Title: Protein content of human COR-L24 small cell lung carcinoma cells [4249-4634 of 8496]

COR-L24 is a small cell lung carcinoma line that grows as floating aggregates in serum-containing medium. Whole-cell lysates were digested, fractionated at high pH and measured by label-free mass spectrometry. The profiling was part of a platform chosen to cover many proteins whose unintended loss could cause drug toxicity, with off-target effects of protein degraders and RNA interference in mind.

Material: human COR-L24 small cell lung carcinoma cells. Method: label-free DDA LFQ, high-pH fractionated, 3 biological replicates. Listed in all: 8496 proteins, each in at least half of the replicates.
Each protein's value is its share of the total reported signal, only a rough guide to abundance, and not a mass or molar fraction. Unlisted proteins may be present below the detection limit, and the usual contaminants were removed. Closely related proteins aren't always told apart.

Rank	Gene	Description	Amount (ppm)
4249	DNAJC6	Auxilin	21
4250	AIDA	Axin interactor, dorsalization-associated protein	21
4251	EXOSC6	Exosome complex component MTR3	21
4252	CKAP2	Cytoskeleton-associated protein 2	21
4253	RAF1	RAF proto-oncogene serine/threonine-protein kinase	21
4254	CGGBP1	CGG triplet repeat-binding protein 1	21
4255	SLC38A1	Sodium-coupled neutral amino acid symporter 1	21
4256	LRRN1	Leucine-rich repeat neuronal protein 1	21
4257	AKAP8	A-kinase anchor protein 8	21
4258	LENG8	Leukocyte receptor cluster member 8	21
4259	PPP2CA	Serine/threonine-protein phosphatase 2A catalytic subunit alpha isoform	21
4260	MRPS5	Small ribosomal subunit protein uS5m	21
4261	EPN2	Epsin-2	21
4262	FAM184B	Protein FAM184B	21
4263	PARG	Poly(ADP-ribose) glycohydrolase	21
4264	CEP192	Centrosomal protein of 192 kDa	21
4265	PLEKHA1	Pleckstrin homology domain-containing family A member 1	21
4266	HAUS1	HAUS augmin-like complex subunit 1	21
4267	B4GAT1	Beta-1,4-glucuronyltransferase 1	21
4268	ABLIM1	Actin-binding LIM protein 1	21
4269	LRRFIP2	Leucine-rich repeat flightless-interacting protein 2	21
4270	NCOA7	Nuclear receptor coactivator 7	21
4271	PTPN12	Tyrosine-protein phosphatase non-receptor type 12	21
4272	GOSR2	Golgi SNAP receptor complex member 2	21
4273	TNS3	Tensin-3	21
4274	PRR14L	Protein PRR14L	21
4275	POLR1B	DNA-directed RNA polymerase I subunit RPA2	21
4276	MAP7D1	MAP7 domain-containing protein 1	21
4277	MAD2L1	Mitotic spindle assembly checkpoint protein MAD2A	21
4278	KCND2	A-type voltage-gated potassium channel KCND2	21
4279	MYL6B	Myosin light chain 6B	21
4280	NFKB2	Nuclear factor NF-kappa-B p100 subunit	21
4281	THBS1	Thrombospondin-1	21
4282	AFG2A	ATPase family gene 2 protein homolog A	21
4283	SPG21	Maspardin	21
4284	MAP2K3	Dual specificity mitogen-activated protein kinase kinase 3	21
4285	TRAPPC10	Trafficking protein particle complex subunit 10	21
4286	RAP1GDS1	Rap1 GTPase-GDP dissociation stimulator 1	21
4287	PHKA2	Phosphorylase b kinase regulatory subunit alpha, liver isoform	21
4288	NDRG2	Protein NDRG2	21
4289	NUDT12	NAD-capped RNA hydrolase NUDT12	20
4290	CRYBG3	Very large A-kinase anchor protein	20
4291	ABI2	Abl interactor 2	20
4292	NCOA2	Nuclear receptor coactivator 2	20
4293	POLR2L	DNA-directed RNA polymerases I, II, and III subunit RPABC5	20
4294	RETREG2	Reticulophagy regulator 2	20
4295	AFTPH	Aftiphilin	20
4296	YJU2	Splicing factor YJU2	20
4297	ARPP19	cAMP-regulated phosphoprotein 19	20
4298	SLC38A10	Solute carrier family 38 member 10	20
4299	PLK1	Serine/threonine-protein kinase PLK1	20
4300	LGALSL	Galectin-related protein	20
4301	NDUFS7	NADH dehydrogenase [ubiquinone] iron-sulfur protein 7, mitochondrial	20
4302	PGAP4	GPI-N-acetylgalactosamine transferase PGAP4	20
4303	PLXNA2	Plexin-A2	20
4304	ATR	Serine/threonine-protein kinase ATR	20
4305	DSN1	Kinetochore-associated protein DSN1 homolog	20
4306	BCL11B	B-cell lymphoma/leukemia 11B	20
4307	CASP7	Caspase-7	20
4308	MAU2	MAU2 chromatid cohesion factor homolog	20
4309	PPP3CA	Protein phosphatase 3 catalytic subunit alpha	20
4310	EGLN1	Egl nine homolog 1	20
4311	PICK1	PRKCA-binding protein	20
4312	LSM3	U6 snRNA-associated Sm-like protein LSm3	20
4313	MUC1	Mucin-1	20
4314	EPB41L5	Band 4.1-like protein 5	20
4315	GGPS1	Geranylgeranyl pyrophosphate synthase	20
4316	MRPS28	Small ribosomal subunit protein bS1m	20
4317	NFYC	Nuclear transcription factor Y subunit gamma	20
4318	STAT5B	Signal transducer and activator of transcription 5B	20
4319	PEX5	Peroxisomal targeting signal 1 receptor	20
4320	VWA2	von Willebrand factor A domain-containing protein 2	20
4321	PROX1	Prospero homeobox protein 1	20
4322	DENND4C	DENN domain-containing protein 4C	20
4323	PGPEP1	Pyroglutamyl-peptidase 1	20
4324	ANO10	Anoctamin-10	20
4325	ATRN	Attractin	20
4326	ZNF622	Cytoplasmic 60S subunit biogenesis factor ZNF622	20
4327	MBD4	Methyl-CpG-binding domain protein 4	20
4328	TIMM29	Mitochondrial import inner membrane translocase subunit Tim29	20
4329	RAPGEF5	Rap guanine nucleotide exchange factor 5	20
4330	SENP8	Sentrin-specific protease 8	20
4331	TSC22D2	TSC22 domain family protein 2	20
4332	IPO11	Importin-11	20
4333	SLC35A4	SLC35A4 upstream open reading frame protein	20
4334	HACD2	Very-long-chain (3R)-3-hydroxyacyl-CoA dehydratase 2	20
4335	DNAJB4	DnaJ homolog subfamily B member 4	20
4336	RTN4IP1	NAD(P)H oxidoreductase RTN4IP1, mitochondrial	20
4337	CCDC86	Coiled-coil domain-containing protein 86	20
4338	BAZ2A	Bromodomain adjacent to zinc finger domain protein 2A	20
4339	SEMA3A	Semaphorin-3A	20
4340	CDC34	Ubiquitin-conjugating enzyme E2 R1	20
4341	GALE	UDP-glucose 4-epimerase	20
4342	FZD1	Frizzled-1	20
4343	PASK	PAS domain-containing serine/threonine-protein kinase	20
4344	EMC7	Endoplasmic reticulum membrane protein complex subunit 7	20
4345	CAV1	Caveolin-1	20
4346	AKAP1	A-kinase anchor protein 1, mitochondrial	20
4347	UCK2	Uridine-cytidine kinase 2	20
4348	GLT8D1	Glycosyltransferase 8 domain-containing protein 1	20
4349	NTN3	Netrin-3	20
4350	RCL1	RNA 3'-terminal phosphate cyclase-like protein	20
4351	COMMD8	COMM domain-containing protein 8	20
4352	CEP76	Centrosomal protein of 76 kDa	20
4353	VTI1A	Vesicle transport through interaction with t-SNAREs homolog 1A	20
4354	SENP3	Sentrin-specific protease 3	20
4355	NAT14	Probable N-acetyltransferase 14	20
4356	TXNRD2	Thioredoxin reductase 2, mitochondrial	20
4357	HDAC5	Histone deacetylase 5	20
4358	DHRS13	Dehydrogenase/reductase SDR family member 13	20
4359	CYTH1	Cytohesin-1	20
4360	CDH11	Cadherin-11	20
4361	FUT4	Alpha-(1,3)-fucosyltransferase 4	20
4362	PRKD1	Serine/threonine-protein kinase D1	20
4363	BABAM2	BRISC and BRCA1-A complex member 2	20
4364	TTC17	Tetratricopeptide repeat protein 17	20
4365	IFIT5	Interferon-induced protein with tetratricopeptide repeats 5	20
4366	NAXD	ATP-dependent (S)-NAD(P)H-hydrate dehydratase	20
4367	MTF2	Metal-response element-binding transcription factor 2	20
4368	SCAF11	Protein SCAF11	20
4369	AKAP11	A-kinase anchor protein 11	20
4370	LCMT1	Leucine carboxyl methyltransferase 1	20
4371	RMDN1	Regulator of microtubule dynamics protein 1	20
4372	MAPK14	Mitogen-activated protein kinase 14	20
4373	CD276	CD276 antigen	20
4374	GNB1L	Guanine nucleotide-binding protein subunit beta-like protein 1	20
4375	PTPN2	Tyrosine-protein phosphatase non-receptor type 2	20
4376	NDUFB5	NADH dehydrogenase [ubiquinone] 1 beta subcomplex subunit 5, mitochondrial	20
4377	KTI12	Protein KTI12 homolog	20
4378	RASAL2	Ras GTPase-activating protein nGAP	20
4379	ENTPD6	Ectonucleoside triphosphate diphosphohydrolase 6	20
4380	THOC7	THO complex subunit 7	19
4381	MIOS	GATOR2 complex protein MIOS	19
4382	ATG2B	Autophagy-related protein 2 homolog B	19
4383	NDUFAF4	NADH dehydrogenase [ubiquinone] 1 alpha subcomplex assembly factor 4	19
4384	IGSF9	Protein turtle homolog A	19
4385	NOP14	Nucleolar protein 14	19
4386	ATP6V1F	V-type proton ATPase subunit F	19
4387	CDIPT	CDP-diacylglycerol--inositol 3-phosphatidyltransferase	19
4388	MASTL	Serine/threonine-protein kinase greatwall	19
4389	SNAP23	Synaptosomal-associated protein 23	19
4390	ZMYM1	Zinc finger MYM-type protein 1	19
4391	LSM12	Protein LSM12	19
4392	PPIL1	Peptidyl-prolyl cis-trans isomerase-like 1	19
4393	RAB27B	Ras-related protein Rab-27B	19
4394	MCCC1	Methylcrotonoyl-CoA carboxylase subunit alpha, mitochondrial	19
4395	ABRACL	Costars family protein ABRACL	19
4396	ALAD	Delta-aminolevulinic acid dehydratase	19
4397	B4GALT4	Beta-1,4-galactosyltransferase 4	19
4398	DNAJA4	DnaJ homolog subfamily A member 4	19
4399	OXSM	3-oxoacyl-[acyl-carrier-protein] synthase, mitochondrial	19
4400	TMEM33	Transmembrane protein 33	19
4401	STIM1	Stromal interaction molecule 1	19
4402	TOR1B	Torsin-1B	19
4403	PDE1C	Dual specificity calcium/calmodulin-dependent 3',5'-cyclic nucleotide phosphodiesterase 1C	19
4404	TRMT2A	tRNA (uracil-5-)-methyltransferase homolog A	19
4405	SRCIN1	SRC kinase signaling inhibitor 1	19
4406	MGAT5	Alpha-1,6-mannosylglycoprotein 6-beta-N-acetylglucosaminyltransferase A	19
4407	LTV1	Protein LTV1 homolog	19
4408	KDM5A	Lysine-specific demethylase 5A	19
4409	CLCN7	H(+)/Cl(-) exchange transporter 7	19
4410	ZBTB8OS	Protein archease	19
4411	ANKRD17	Ankyrin repeat domain-containing protein 17	19
4412	TMEM179	Transmembrane protein 179	19
4413	DDB2	DNA damage-binding protein 2	19
4414	CLASP2	CLIP-associating protein 2	19
4415	SMYD2	N-lysine methyltransferase SMYD2	19
4416	DPCD	Protein DPCD	19
4417	MED8	Mediator of RNA polymerase II transcription subunit 8	19
4418	HEATR3	HEAT repeat-containing protein 3	19
4419	PPP1R3G	Protein phosphatase 1 regulatory subunit 3G	19
4420	ACTL7B	Actin-like protein 7B	19
4421	SPATS2	Spermatogenesis-associated serine-rich protein 2	19
4422	RNF123	E3 ubiquitin-protein ligase RNF123	19
4423	ASCC2	Activating signal cointegrator 1 complex subunit 2	19
4424	LRRC8B	Volume-regulated anion channel subunit LRRC8B	19
4425	NDUFA12	NADH dehydrogenase [ubiquinone] 1 alpha subcomplex subunit 12	19
4426	CDKN2C	Cyclin-dependent kinase 4 inhibitor C	19
4427	MICB	MHC class I polypeptide-related sequence B	19
4428	MPDZ	Multiple PDZ domain protein	19
4429	MRPL24	Large ribosomal subunit protein uL24m	19
4430	SLC8A1	Sodium/calcium exchanger 1	19
4431	MCOLN3	Mucolipin-3	19
4432	RDH13	Retinol dehydrogenase 13	19
4433	COQ9	Ubiquinone biosynthesis protein COQ9, mitochondrial	19
4434	TAF1	Transcription initiation factor TFIID subunit 1	19
4435	AFF4	AF4/FMR2 family member 4	19
4436	ZNF800	Zinc finger protein 800	19
4437	TRMT1	tRNA (guanine(26)-N(2))-dimethyltransferase	19
4438	NUDCD2	NudC domain-containing protein 2	19
4439	MEST	Mesoderm-specific transcript homolog protein	19
4440	MRPS6	Small ribosomal subunit protein bS6m	19
4441	CLSTN3	Calsyntenin-3	19
4442	MIPEP	Mitochondrial intermediate peptidase	19
4443	AAGAB	Alpha- and gamma-adaptin-binding protein p34	19
4444	CCNT1	Cyclin-T1	19
4445	NTHL1	Endonuclease III-like protein 1	19
4446	SAP30	Histone deacetylase complex subunit SAP30	19
4447	CNNM4	Metal transporter CNNM4	19
4448	PTPRG	Receptor-type tyrosine-protein phosphatase gamma	19
4449	LRCH4	Leucine-rich repeat and calponin homology domain-containing protein 4	19
4450	TSC2	Tuberin	19
4451	TTPAL	Alpha-tocopherol transfer protein-like	19
4452	DLG3	Disks large homolog 3	19
4453	MGA	MAX gene-associated protein	19
4454	UBE2A	Ubiquitin-conjugating enzyme E2 A	19
4455	DGKZ	Diacylglycerol kinase zeta	19
4456	TACC3	Transforming acidic coiled-coil-containing protein 3	19
4457	TMEM106C	Transmembrane protein 106C	19
4458	ADISSP	Adipose-secreted signaling protein	19
4459	TEX14	Inactive serine/threonine-protein kinase TEX14	19
4460	UNK	RING finger protein unkempt homolog	19
4461	CCPG1	Cell cycle progression protein 1	19
4462	RRP8	Ribosomal RNA-processing protein 8	19
4463	LLGL2	LLGL scribble cell polarity complex component 2	19
4464	SLC5A3	Sodium/myo-inositol cotransporter	19
4465	TRAPPC5	Trafficking protein particle complex subunit 5	19
4466	RCC1L	RCC1-like G exchanging factor-like protein	19
4467	SIN3B	Paired amphipathic helix protein Sin3b	19
4468	PRCP	Lysosomal Pro-X carboxypeptidase	19
4469	ABCB10	ATP-binding cassette sub-family B member 10, mitochondrial	19
4470	MED19	Mediator of RNA polymerase II transcription subunit 19	19
4471	GMPR2	GMP reductase 2	18
4472	MIB1	E3 ubiquitin-protein ligase MIB1	18
4473	CCNL1	Cyclin-L1	18
4474	ATPAF1	ATP synthase mitochondrial F1 complex assembly factor 1	18
4475	ZNHIT6	Box C/D snoRNA protein 1	18
4476	CHPF	Chondroitin sulfate synthase 2	18
4477	APAF1	Apoptotic protease-activating factor 1	18
4478	NARF	Nuclear prelamin A recognition factor	18
4479	KCTD15	BTB/POZ domain-containing protein KCTD15	18
4480	ARHGAP12	Rho GTPase-activating protein 12	18
4481	PGAM2	Phosphoglycerate mutase 2	18
4482	ACSF3	Malonate--CoA ligase ACSF3, mitochondrial	18
4483	PARD6B	Partitioning defective 6 homolog beta	18
4484	ZFC3H1	Zinc finger C3H1 domain-containing protein	18
4485	RAB35	Ras-related protein Rab-35	18
4486	HEXA	Beta-hexosaminidase subunit alpha	18
4487	ZNF687	Zinc finger protein 687	18
4488	DCAKD	Dephospho-CoA kinase domain-containing protein	18
4489	FAM234B	Protein FAM234B	18
4490	ALS2	Alsin	18
4491	NHEJ1	Non-homologous end-joining factor 1	18
4492	PSMG2	Proteasome assembly chaperone 2	18
4493	ARHGEF12	Rho guanine nucleotide exchange factor 12	18
4494	PEX19	Peroxisomal biogenesis factor 19	18
4495	PPP1R11	E3 ubiquitin-protein ligase PPP1R11	18
4496	ME3	NADP-dependent malic enzyme, mitochondrial	18
4497	CYP7B1	Cytochrome P450 7B1	18
4498	C8orf82	UPF0598 protein C8orf82	18
4499	HEATR6	HEAT repeat-containing protein 6	18
4500	IKBIP	Inhibitor of nuclear factor kappa-B kinase-interacting protein	18
4501	ZNF428	Zinc finger protein 428	18
4502	COA1	Cytochrome c oxidase assembly factor 1 homolog	18
4503	LAD1	Ladinin-1	18
4504	STON2	Stonin-2	18
4505	MFN2	Mitofusin-2	18
4506	NDUFA2	NADH dehydrogenase [ubiquinone] 1 alpha subcomplex subunit 2	18
4507	UBE2V2	Ubiquitin-conjugating enzyme E2 variant 2	18
4508	YIPF6	Protein YIPF6	18
4509	PLEKHA2	Pleckstrin homology domain-containing family A member 2	18
4510	GOLM2	Protein GOLM2	18
4511	SPRYD4	SPRY domain-containing protein 4	18
4512	MTFR1L	Mitochondrial fission regulator 1-like	18
4513	RRAS2	Ras-related protein R-Ras2	18
4514	TMEM11	Transmembrane protein 11, mitochondrial	18
4515	RETREG1	Reticulophagy regulator 1	18
4516	MED28	Mediator of RNA polymerase II transcription subunit 28	18
4517	CHD6	Chromodomain-helicase-DNA-binding protein 6	18
4518	SNX4	Sorting nexin-4	18
4519	ZNG1B	Zinc-regulated GTPase metalloprotein activator 1B	18
4520	PRSS2/PRSS3P2	Trypsin-2	18
4521	CCNA2	Cyclin-A2	18
4522	TTC21B	Tetratricopeptide repeat protein 21B	18
4523	REEP4	Receptor expression-enhancing protein 4	18
4524	CAMLG	Guided entry of tail-anchored proteins factor CAMLG	18
4525	ACAD10	Acyl-CoA dehydrogenase family member 10	18
4526	CRELD2	Protein disulfide isomerase CRELD2	18
4527	KHDC4	KH homology domain-containing protein 4	18
4528	MAPRE3	Microtubule-associated protein RP/EB family member 3	18
4529	RALBP1	RalA-binding protein 1	18
4530	RASEF	Ras and EF-hand domain-containing protein	18
4531	PCCB	Propionyl-CoA carboxylase beta chain, mitochondrial	18
4532	MAB21L1/MAB21L2	Putative nucleotidyltransferase MAB21L1	18
4533	C5orf22	UPF0489 protein C5orf22	18
4534	GRXCR1	Glutaredoxin domain-containing cysteine-rich protein 1	18
4535	EXOSC4	Exosome complex component RRP41	18
4536	SPAG7	Sperm-associated antigen 7	18
4537	NUSAP1	Nucleolar and spindle-associated protein 1	18
4538	ELP5	Elongator complex protein 5	18
4539	BRAF	Serine/threonine-protein kinase B-raf	18
4540	ATG13	Autophagy-related protein 13	18
4541	OGFOD1	Prolyl 3-hydroxylase OGFOD1	18
4542	GALNT1	Polypeptide N-acetylgalactosaminyltransferase 1	18
4543	CLSPN	Claspin	18
4544	DHX35	Probable ATP-dependent RNA helicase DHX35	18
4545	PLSCR1	Phospholipid scramblase 1	18
4546	PHAX	Phosphorylated adapter RNA export protein	18
4547	RPAP1	RNA polymerase II-associated protein 1	18
4548	ULK3	Serine/threonine-protein kinase ULK3	18
4549	SLC5A8	Sodium-coupled monocarboxylate transporter 1	18
4550	BEND7	BEN domain-containing protein 7	18
4551	DNAJB6	DnaJ homolog subfamily B member 6	18
4552	NKTR	NK-tumor recognition protein	18
4553	MAPK3	Mitogen-activated protein kinase 3	18
4554	RBP7	Retinoid-binding protein 7	18
4555	SIX4	Homeobox protein SIX4	18
4556	TRPC5	Short transient receptor potential channel 5	18
4557	AMPD2	AMP deaminase 2	18
4558	SYTL2	Synaptotagmin-like protein 2	18
4559	GK5	Glycerol kinase 5	18
4560	ABHD3	Phospholipase ABHD3	18
4561	WEE1	Wee1-like protein kinase	17
4562	SOWAHA	Ankyrin repeat domain-containing protein SOWAHA	17
4563	PDCD2L	Programmed cell death protein 2-like	17
4564	AACS	Acetoacetyl-CoA synthetase	17
4565	SSU72	RNA polymerase II subunit A C-terminal domain phosphatase SSU72	17
4566	GLB1	Beta-galactosidase	17
4567	CC2D1B	Coiled-coil and C2 domain-containing protein 1B	17
4568	KIN	DNA/RNA-binding protein KIN17	17
4569	HECW2	E3 ubiquitin-protein ligase HECW2	17
4570	ATP1A3	Sodium/potassium-transporting ATPase subunit alpha-3	17
4571	POLR1E	DNA-directed RNA polymerase I subunit RPA49	17
4572	RBM45	RNA-binding protein 45	17
4573	TCF4	Transcription factor 4	17
4574	DCAF13	DDB1- and CUL4-associated factor 13	17
4575	WDR81	WD repeat-containing protein 81	17
4576	CCDC93	Coiled-coil domain-containing protein 93	17
4577	LRP10	Low-density lipoprotein receptor-related protein 10	17
4578	FUNDC2	FUN14 domain-containing protein 2	17
4579	SNRPB2	U2 small nuclear ribonucleoprotein B''	17
4580	CCM2	Cerebral cavernous malformations 2 protein	17
4581	PPP1R1B	Protein phosphatase 1 regulatory subunit 1B	17
4582	VPS41	Vacuolar protein sorting-associated protein 41 homolog	17
4583	LETMD1	LETM1 domain-containing protein 1	17
4584	REEP2	Receptor expression-enhancing protein 2	17
4585	MGST3	Glutathione S-transferase 3, mitochondrial	17
4586	VRK2	Serine/threonine-protein kinase VRK2	17
4587	SOAT1	Sterol O-acyltransferase 1	17
4588	NADSYN1	Glutamine-dependent NAD(+) synthetase	17
4589	IFT20	Intraflagellar transport protein 20 homolog	17
4590	SPART	Spartin	17
4591	ASF1A	Histone chaperone ASF1A	17
4592	ANKH	Mineralization regulator ANKH	17
4593	MND1	Meiotic nuclear division protein 1 homolog	17
4594	CDC25C	M-phase inducer phosphatase 3	17
4595	CASP2	Caspase-2	17
4596	FCHO2	F-BAR domain only protein 2	17
4597	EIF4G3	Eukaryotic translation initiation factor 4 gamma 3	17
4598	ABCC10	ATP-binding cassette sub-family C member 10	17
4599	RPS6KB2	Ribosomal protein S6 kinase beta-2	17
4600	NR2C2	Nuclear receptor subfamily 2 group C member 2	17
4601	UCKL1	Uridine-cytidine kinase-like 1	17
4602	CARS2	Probable cysteine--tRNA ligase, mitochondrial	17
4603	PTS	6-pyruvoyl tetrahydrobiopterin synthase	17
4604	USP19	Ubiquitin carboxyl-terminal hydrolase 19	17
4605	FADD	FAS-associated death domain protein	17
4606	GNAQ	Guanine nucleotide-binding protein G(q) subunit alpha	17
4607	TIMM13	Mitochondrial import inner membrane translocase subunit Tim13	17
4608	ATOH1	Transcription factor ATOH1	17
4609	SYNGR2	Synaptogyrin-2	17
4610	KLHL14	Kelch-like protein 14	17
4611	STXBP5L	Syntaxin-binding protein 5-like	17
4612	TTC39C	Tetratricopeptide repeat protein 39C	17
4613	SIGIRR	Single Ig IL-1-related receptor	17
4614	USP48	Ubiquitin carboxyl-terminal hydrolase 48	17
4615	SAP130	Histone deacetylase complex subunit SAP130	17
4616	SYNGR1	Synaptogyrin-1	17
4617	GRK5	G protein-coupled receptor kinase 5	17
4618	NFYB	Nuclear transcription factor Y subunit beta	17
4619	NUMB	Protein numb homolog	17
4620	UBE2L6	Ubiquitin/ISG15-conjugating enzyme E2 L6	17
4621	COA3	Cytochrome c oxidase assembly factor 3 homolog, mitochondrial	17
4622	PCDHB11	Protocadherin beta-11	17
4623	WIPF2	WAS/WASL-interacting protein family member 2	17
4624	WDR13	WD repeat-containing protein 13	17
4625	AGTRAP	Type-1 angiotensin II receptor-associated protein	17
4626	KMT2D	Histone-lysine N-methyltransferase 2D	17
4627	GPSM1	G-protein-signaling modulator 1	17
4628	TEX264	Testis-expressed protein 264	17
4629	ULBP2/RAET1G/RAET1L	UL16-binding protein 2	17
4630	MTA3	Metastasis-associated protein MTA3	17
4631	MPV17	Mitochondrial inner membrane protein Mpv17	17
4632	HCK	Tyrosine-protein kinase HCK	17
4633	UEVLD	Ubiquitin-conjugating enzyme E2 variant 3	17
4634	OARD1	ADP-ribose glycohydrolase OARD1	17